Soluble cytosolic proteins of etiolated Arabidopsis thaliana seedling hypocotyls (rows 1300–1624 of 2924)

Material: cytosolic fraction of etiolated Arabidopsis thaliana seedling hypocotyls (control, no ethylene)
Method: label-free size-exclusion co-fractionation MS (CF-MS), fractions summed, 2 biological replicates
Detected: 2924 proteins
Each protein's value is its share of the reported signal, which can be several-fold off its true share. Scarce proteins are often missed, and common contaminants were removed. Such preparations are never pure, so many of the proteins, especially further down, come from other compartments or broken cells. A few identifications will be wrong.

gene,description,abundance (ppm)
PPC4-2,Probable protein phosphatase 2C 21,31
At1g13690,(thale cress) hypothetical protein,31
At5g16730,"WEB family protein At5g16730, chloroplastic",31
At5g13850,Nascent polypeptide-associated complex subunit alpha-like protein 3,30
At1g15470,Serine-threonine kinase receptor-associated protein,30
VLN3,Villin-3,30
WDL4,Protein WVD2-like 4,30
UGT75D1,UDP-glycosyltransferase 75D1,30
RPS24B,Small ribosomal subunit protein eS24y,30
RBP45C,Polyadenylate-binding protein RBP45C,30
NUDT26,"Nudix hydrolase 26, chloroplastic",30
At3g09890,(thale cress) hypothetical protein,30
NRP2,NAP1-related protein 2,30
APS4,"ATP sulfurylase 4, chloroplastic",30
At3g03980,"NADPH-dependent aldehyde reductase-like protein, chloroplastic",29
PUX4,Plant UBX domain-containing protein 4,29
MSI2,WD-40 repeat-containing protein MSI2,29
RPL26A,Large ribosomal subunit protein uL24z,29
AFB2,Protein AUXIN SIGNALING F-BOX 2,29
At4g34215,Probable carbohydrate esterase At4g34215,29
TUBB6,Tubulin beta-6 chain,29
NUDT11,Nudix hydrolase 11,29
ARA1,L-arabinokinase,29
CXE20,Carboxylesterase 20,29
SMP1,SEED MATURATION PROTEIN 1,29
RPS6A,Small ribosomal subunit protein eS6z,29
At1g52730,Serine-threonine kinase receptor-associated protein,29
UGE3,Bifunctional UDP-glucose 4-epimerase and UDP-xylose 4-epimerase 3,29
RPL11B/RPL11A,Large ribosomal subunit protein uL5y/uL5x/uL5w,29
FMOGS-OX5,Flavin-containing monooxygenase FMO GS-OX5,28
GID8,Protein GID8 homolog,28
CLPT1,"ATP-dependent Clp protease ATP-binding subunit CLPT1, chloroplastic",28
At5g49215,Pectin lyase-like superfamily protein,28
At1g79260,Peroxynitrite isomerase Rv2717c,28
ISA3,"Isoamylase 3, chloroplastic",28
RPP2D,Large ribosomal subunit protein P2w,28
RPL18AB/RPL18AD/RPL18A1,Large ribosomal subunit protein eL20y,28
At5g42850,Thioredoxin-like protein Clot,28
ASA2,"Anthranilate synthase alpha subunit 2, chloroplastic",28
AT5G66920.1,,28
NIFU4,"NifU-like protein 4, mitochondrial",28
At5g16040,At5g16040,28
At5g59210,Myosin heavy chain-like protein,28
At5g19140,(thale cress) hypothetical protein,28
At1g21680,DPP6 N-terminal domain-like protein,28
MTN1,5'-methylthioadenosine nucleosidase,27
TUBB9,Tubulin beta-9 chain,27
HCF136,"Photosystem II stability/assembly factor HCF136, chloroplastic",27
RPL10A,Large ribosomal subunit protein uL16z,27
At3g14920,Peptide N-acetyl-beta-D-glucosaminyl asparaginase amidase A N-terminal domain-containing protein,27
KAI2,Probable esterase KAI2,27
At1g04420,Aldo/keto reducatase family protein,27
RPL32A,Large ribosomal subunit protein eL32z,27
HPR,"Glycerate dehydrogenase HPR, peroxisomal",27
TIP41L,TIP41-like protein,27
SKP1B,SKP1-like protein 1B,27
At1g29840,Alpha/beta-Hydrolases superfamily protein,27
BGAL12,Beta-galactosidase 12,27
ADG2,"Glucose-1-phosphate adenylyltransferase large subunit 1, chloroplastic",27
PER22,Peroxidase 22,27
GAPA2,"Glyceraldehyde-3-phosphate dehydrogenase GAPA2, chloroplastic",27
RPT5A/RPT5B,26S proteasome regulatory subunit 6A homolog A,27
CLPC1,"Chaperone protein ClpC1, chloroplastic",27
G6PD5,"Glucose-6-phosphate 1-dehydrogenase 5, cytoplasmic",27
SCPL26,Serine carboxypeptidase-like 26,27
NLP2,"Deaminated glutathione amidase, chloroplastic/cytosolic",27
CYP20-1,Peptidyl-prolyl cis-trans isomerase CYP20-1,26
At3g15980,Coatomer subunit beta'-3,26
At4g14930,(thale cress) hypothetical protein,26
RPL7AB,Large ribosomal subunit protein eL8y,26
PBE2,Proteasome subunit beta type-5-B,26
HISN1A,"ATP phosphoribosyltransferase 1, chloroplastic",26
PDCB1,PLASMODESMATA CALLOSE-BINDING PROTEIN 1,26
KTI4,Kunitz trypsin inhibitor 4,26
ENODL15,Early nodulin-like protein 15,26
At3g44620,acid phosphatase,26
EBP1,ERBB-3 BINDING PROTEIN 1,26
CRK29,Cysteine-rich receptor-like protein kinase 29,26
RPL28A,Large ribosomal subunit protein eL28z,25
ALS,"Acetolactate synthase, chloroplastic",25
BOLA4,"Protein BOLA4, chloroplastic/mitochondrial",25
TRXM2,"Thioredoxin M2, chloroplastic",25
At2g20690,Riboflavin synthase,25
At4g34480,"Glucan endo-1,3-beta-glucosidase 7",25
RPS3AB,Small ribosomal subunit protein eS1y,25
At2g02400,NAD(P)-binding Rossmann-fold superfamily protein,25
At5g08100,Isoaspartyl peptidase/L-asparaginase 1,25
At5g45030,Uncharacterized protein At5g45030,25
CHI-B,Basic endochitinase B,25
SPS1,Sucrose-phosphate synthase 1,25
CPN10-1,"10 kDa chaperonin 1, chloroplastic",25
CYP22,Peptidyl-prolyl cis-trans isomerase CYP22,25
At3g52610,GATA zinc finger protein,25
At4g33550,At4g33550,25
GSTU24,Glutathione S-transferase U24,24
At4g02530,"Thylakoid lumenal 16.5 kDa protein, chloroplastic",24
CDC25,Dual specificity phosphatase Cdc25,24
PGLP2,Phosphoglycolate phosphatase 2,24
PHOS34,Universal stress protein PHOS34,24
At1g72230,(thale cress) hypothetical protein,24
CYP38,"Peptidyl-prolyl cis-trans isomerase CYP38, chloroplastic",24
At5g61820,Stress up-regulated Nod 19 protein,24
RIBA1,"Bifunctional riboflavin biosynthesis protein RIBA 1, chloroplastic",24
At3g51000,soluble epoxide hydrolase,24
At1g64760,"Glucan endo-1,3-beta-glucosidase 8",24
FUC1,Alpha-L-fucosidase 1,24
GRF12,14-3-3-like protein GF14 iota,24
At4g31140,"Glucan endo-1,3-beta-glucosidase 5",24
At1g03680,"Thioredoxin M1, chloroplastic",24
TIM9,Mitochondrial import inner membrane translocase subunit TIM9,24
RPL17A,Large ribosomal subunit protein uL22z,24
APL2,"Glucose-1-phosphate adenylyltransferase large subunit 2, chloroplastic",24
At3g30841,Metalloenzyme domain-containing protein,24
At2g28960,Probable LRR receptor-like serine/threonine-protein kinase At2g28960,24
ARD4,Acireductone dioxygenase 4,24
GPX8,Probable glutathione peroxidase 8,24
At2g03430,Putative ankyrin,24
TIM13,Mitochondrial import inner membrane translocase subunit TIM13,23
RNS2,Ribonuclease 2,23
AIG2C,Protein AIG2 C,23
RBCS-1B,"Ribulose bisphosphate carboxylase small subunit 1B, chloroplastic",23
LTPG11,Non-specific lipid transfer protein GPI-anchored 11,23
VPS26B,Vacuolar protein sorting-associated protein 26B,23
RNS1,Ribonuclease 1,23
GSTF6,Glutathione S-transferase F6,23
AT3G12670.1,,23
COX6B-3/COX6B-2,Cytochrome c oxidase subunit 6b-3,23
RPL6B/RPL6C,Large ribosomal subunit protein eL6y,23
At4g02860,Uncharacterized protein At4g02860,23
AIR12,Auxin-induced in root cultures protein 12,23
ABCI21,ABC transporter I family member 21,23
WDR55,WD repeat-containing protein 55,23
TMN2/TMN3,Transmembrane 9 superfamily member 2,23
SCPL29,Serine carboxypeptidase-like 29,23
RPL14B,Large ribosomal subunit protein eL14y,23
CWINV3,"Beta-fructofuranosidase, insoluble isoenzyme CWINV3",23
NMT1,Glycylpeptide N-tetradecanoyltransferase 1,23
AGD2,Probable aldo-keto reductase 2,23
RPA3B,Replication protein A 14 kDa subunit B,23
COAD,Phosphopantetheine adenylyltransferase,23
At5g07870,HXXXD-type acyl-transferase family protein,22
DJ1E,DJ-1 protein homolog E,22
HMT-2,Homocysteine S-methyltransferase 2,22
COX5B-2,"Cytochrome c oxidase subunit 5b-2, mitochondrial",22
At5g08530,"NADH dehydrogenase [ubiquinone] flavoprotein 1, mitochondrial",22
PETE,"Plastocyanin minor isoform, chloroplastic",22
At4g29690,At4g29690,22
PAB2,Polyadenylate-binding protein 2,22
DIR24,Dirigent protein 24,22
SCPL35,Serine carboxypeptidase-like 35,22
THA2,Probable low-specificity L-threonine aldolase 2,22
At3g59980,(thale cress) hypothetical protein,22
TIM8,Mitochondrial import inner membrane translocase subunit TIM8,22
At2g47010,Calcium/calcium/calmodulin-dependent Serine/Threonine-kinase,22
PCAP1,Plasma membrane-associated cation-binding protein 1,22
RABH1B/RABH1E/RABH1D/…,Ras-related protein RABH1b,22
At5g04710,aspartyl aminopeptidase,22
RPN6,26S proteasome non-ATPase regulatory subunit 11 homolog,22
ENODL14,Early nodulin-like protein 14,22
VCS,Enhancer of mRNA-decapping protein 4,22
GNA1,Glucosamine 6-phosphate N-acetyltransferase,22
JAL35,Jacalin-related lectin 35,22
RPL21E/RPL21A,Large ribosomal subunit protein eL21x/eL21w,22
EIF4A3,Eukaryotic initiation factor 4A-III homolog,22
4CLL7,4-coumarate--CoA ligase-like 7,22
CPK24,Calcium-dependent protein kinase 24,22
NRPB1,DNA-directed RNA polymerase II subunit RPB1,21
At5g47890,NADH dehydrogenase [ubiquinone] 1 alpha subcomplex subunit 2,21
HSP70-8,Heat shock 70 kDa protein 8,21
TUBB1,Tubulin beta-1 chain,21
At1g59960,NADP-dependent oxidoreductase domain-containing protein,21
RPS17C/RPS17B/RPS17D/…,Small ribosomal subunit protein eS17x,21
At3g15260,Probable protein phosphatase 2C 39,21
GRF11,14-3-3-like protein GF14 omicron,21
At3g26770,Alcohol dehydrogenase-like protein,21
At5g45920,GDSL esterase/lipase At5g45920,21
QPT,"Nicotinate-nucleotide pyrophosphorylase [carboxylating], chloroplastic",21
RPP1B,Large ribosomal subunit protein P1z,21
SCP2,Sterol carrier protein 2,21
At5g49980,Transport inhibitor response 1-like protein,21
GLB1,Nitrogen regulatory protein P-II homolog,21
At1g03210,Uncharacterized protein,21
ACP2/ACP3,"Acyl carrier protein 2, chloroplastic",21
TIM10,Mitochondrial import inner membrane translocase subunit TIM10,21
HSP17.7,17.7 kDa class II heat shock protein,21
MS3,"5-methyltetrahydropteroyltriglutamate--homocysteine methyltransferase 3, chloroplastic",21
FBA1,"Fructose-bisphosphate aldolase 1, chloroplastic",21
OVA2,"Isoleucine--tRNA ligase, chloroplastic/mitochondrial",21
AT5G52210.2,,21
At4g34450,Coatomer subunit gamma,21
At4g28410,Aminotransferase class I/classII large domain-containing protein,21
At2g39080,Uncharacterized protein At2g39080,21
At4g15390,HSR201 like protein,21
DAAT,"D-amino-acid transaminase, chloroplastic",21
AT5G54760.3,,21
AIG2A,Protein AIG2 A,21
RPL24A,Large ribosomal subunit protein eL24z,20
LYSA1,"Diaminopimelate decarboxylase 1, chloroplastic",20
At1g29040,50S ribosomal protein L34,20
PSBQ1,"Oxygen-evolving enhancer protein 3-1, chloroplastic",20
HISN7,"Bifunctional phosphatase IMPL2, chloroplastic",20
At1g11360,UspA domain-containing protein,20
At5g04885,Uncharacterized protein At5g04885,20
At1g09500,AT1G09500 protein,20
At3g26760,Alcohol dehydrogenase-like protein,20
HNL,Alpha-hydroxynitrile lyase,20
SCPL48,Serine carboxypeptidase-like 48,20
At1g48660,Auxin-responsive GH3 family protein,20
NTRC,NADPH-dependent thioredoxin reductase 3,20
At1g30470,SIT4 phosphatase-associated family protein,20
At3g60450,Phosphoglycerate mutase family protein,20
PYR1,Abscisic acid receptor PYR1,20
XTH18,Probable xyloglucan endotransglucosylase/hydrolase protein 18,20
SCPL9,Serine carboxypeptidase-like 9,20
RPS23B/RPS23A,Small ribosomal subunit protein uS12y,20
SG1,"protein SLOW GREEN 1, chloroplastic",20
LFNR1,"Ferredoxin--NADP reductase, leaf isozyme 1, chloroplastic",20
PFK2,ATP-dependent 6-phosphofructokinase 2,20
RAD23B,Ubiquitin receptor RAD23b,20
At4g39860,DUF4057 domain-containing protein,20
ATR,Serine/threonine-protein kinase ATR,20
ACX4,"Acyl-coenzyme A oxidase 4, peroxisomal",19
CYTC-2,Cytochrome c-2,19
HSP70-2,Heat shock 70 kDa protein 2,19
OTU2,OVARIAN TUMOR DOMAIN-containing deubiquitinating enzyme 2,19
At5g05010,Coatomer subunit delta,19
ANN4,Annexin D4,19
At4g00560,NAD(P)-binding Rossmann-fold superfamily protein,19
ABCE2,ABC transporter E family member 2,19
PAE5,Pectin acetylesterase 5,19
At1g31160,HINT 2,19
ENODL2,Early nodulin-like protein 2,19
PCBER1,Phenylcoumaran benzylic ether reductase 1,19
SEC31B,Protein transport protein SEC31 homolog B,19
RPS7C,Small ribosomal subunit protein eS7x,19
RPL27AC,Large ribosomal subunit protein uL15x,19
At5g11330,FAD-binding domain-containing protein,19
At4g36945,PI-PLC X domain-containing protein At5g67130,19
SBP2,Selenium-binding protein 2,19
RPL4D,Large ribosomal subunit protein uL4y,19
RNP1,Heterogeneous nuclear ribonucleoprotein 1,18
At2g20760,Clathrin light chain 1,18
RPL30C,Large ribosomal subunit protein eL30x,18
PFK7,ATP-dependent 6-phosphofructokinase 7,18
At1g62600,Flavin-containing monooxygenase FMO GS-OX-like 4,18
At5g18640,Alpha/beta-Hydrolases superfamily protein,18
FLA18,Fasciclin-like arabinogalactan protein 18,18
At1g21770,Acyl-CoA N-acyltransferases (NAT) superfamily protein,18
CLPT2,"ATP-dependent Clp protease ATP-binding subunit CLPT2, chloroplastic",18
At5g57610,Protein kinase domain-containing protein,18
At2g44920,"Thylakoid lumenal 15 kDa protein 1, chloroplastic",18
PROC1,Pyrroline-5-carboxylate reductase,18
At4g38370,Phosphoglycerate mutase family protein,18
TFCB,Tubulin-folding cofactor B,18
PPX1,Serine/threonine-protein phosphatase PP-X isozyme 1,18
At4g29700,Uncharacterized protein,18
At3g02760,"Histidine--tRNA ligase, cytoplasmic",18
At5g53620,DUF7725 domain-containing protein,18
ATR1,NADPH--cytochrome P450 reductase 1,18
GSTU25,Glutathione S-transferase U25,18
UBP14,Ubiquitin carboxyl-terminal hydrolase 14,18
RPS2B/RPS2A,Small ribosomal subunit protein uS5y/uS5u/uS5v,18
BOLA2,Protein BOLA2,18
At1g09640,Probable elongation factor 1-gamma 1,18
AIH,Agmatine deiminase,18
NUDT16,"Nudix hydrolase 16, mitochondrial",18
AT5G46260.1,,18
RPT3,26S proteasome regulatory subunit 6B homolog,18
At1g73230/BTF3,Nascent polypeptide-associated complex subunit beta,18
At2g23820,5'-deoxynucleotidase,18
At2g35820,Uncharacterized protein At2g35820,18
At3g58180,Deoxyhypusine hydroxylase,18
ACR11,ACT domain-containing protein ACR11,18
At5g20400,(thale cress) hypothetical protein,17
RABG3F,Ras-related protein RABG3f,17
PRMT13,Probable histone-arginine methyltransferase 1.3,17
ARD2,Acireductone dioxygenase 2,17
RPP0B/RPP0C/RPP0A,Large ribosomal subunit protein uL10y,17
RICE1,Protein RISC-INTERACTING CLEARING 3'-5' EXORIBONUCLEASE 1,17
PMI1,Mannose-6-phosphate isomerase 1,17
RPL13AA,Large ribosomal subunit protein uL13z,17
VLN4,Villin-4,17
At5g26710,"Glutamate--tRNA ligase, cytoplasmic",17
At5g55070,"Dihydrolipoyllysine-residue succinyltransferase component of 2-oxoglutarate dehydrogenase complex 1, mitochondrial",17
At1g54860,(thale cress) hypothetical protein,17
CLPP3,"ATP-dependent Clp protease proteolytic subunit 3, chloroplastic",17
RPL29,Large ribosomal subunit protein uL29c,17
HSP90-7,Endoplasmin homolog,17
At5g01750,Protein LURP-one-related 15,17
At4g13780,"Methionine--tRNA ligase, cytoplasmic",17
IDH2,"Isocitrate dehydrogenase [NAD] regulatory subunit 2, mitochondrial",17
SAT5,Serine acetyltransferase 5,17
At1g21440,At1g21440,17
INVE,"Alkaline/neutral invertase E, chloroplastic",17
At3g53980,(thale cress) hypothetical protein,17
CSP3,Cold shock domain-containing protein 3,17
At5g67130,PI-PLC X domain-containing protein At5g67130,17
PRMT14,Probable histone-arginine methyltransferase 1.4,17
AGAL1,Alpha-galactosidase 1,17
RPL27C,Large ribosomal subunit protein eL27x,17
EULS3,Ricin B-like lectin EULS3,17
PP2A1,Serine/threonine-protein phosphatase PP2A-1 catalytic subunit,17
GULLO3,L-gulonolactone oxidase 3,17
LTA2,"Dihydrolipoyllysine-residue acetyltransferase component 4 of pyruvate dehydrogenase complex, chloroplastic",17
PER37,Peroxidase 37,16
At3g09350,Fes1A,16
At4g00300,Malectin-like domain-containing protein,16
VHA-C,V-type proton ATPase subunit C,16
S-ACP-DES5,"Stearoyl-[acyl-carrier-protein] 9-desaturase 5, chloroplastic",16
PME51,Probable pectinesterase/pectinesterase inhibitor 51,16
CEP3,KDEL-tailed cysteine endopeptidase CEP3,16
CML43,Probable calcium-binding protein CML43,16
At1g30910,MOSC domain-containing protein,16
DPE1,"4-alpha-glucanotransferase DPE1, chloroplastic/amyloplastic",16
VHA-H,V-type proton ATPase subunit H,16
CHLP,"Geranylgeranyl diphosphate reductase, chloroplastic",16
At3g03320,ASCH domain-containing protein,16
E1-BETA-2,"Pyruvate dehydrogenase E1 component subunit beta-3, chloroplastic",16
Mge1,"GrpE protein homolog 1, mitochondrial",16
ICP55,"Intermediate cleaving peptidase 55, mitochondrial",16
ASE2,"Amidophosphoribosyltransferase 2, chloroplastic",16
PAF2,Proteasome subunit alpha type-1-B,16
BGAL6,Beta-galactosidase 6,16
AKHSDH2,"Bifunctional aspartokinase/homoserine dehydrogenase 2, chloroplastic",16
LAMP1,Probable glutamate carboxypeptidase LAMP1,16